**Mus musculus VH186.2-D-J-C mu protein (VH186.2-D-J-C)**

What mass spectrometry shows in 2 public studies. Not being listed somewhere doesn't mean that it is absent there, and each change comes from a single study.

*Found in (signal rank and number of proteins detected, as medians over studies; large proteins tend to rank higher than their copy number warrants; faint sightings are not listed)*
- efferent mesenteric lymph: no. 120 of 350 (1 study)
- afferent mesenteric lymph: no. 120 of 330 (1 study)

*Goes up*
- TLR9 ligand added vs none, in wild-type B cells stimulated with anti-IgM and anti-CD40, in splenic CD23+ B cells from mice, purified and stimulated in vitro: 1.7-fold (n=4)
- TLR9 ligand added vs none, in Rock1 knockout B cells stimulated with anti-IgM and anti-CD40, in splenic CD23+ B cells from mice, purified and stimulated in vitro: 2.2-fold (n=4)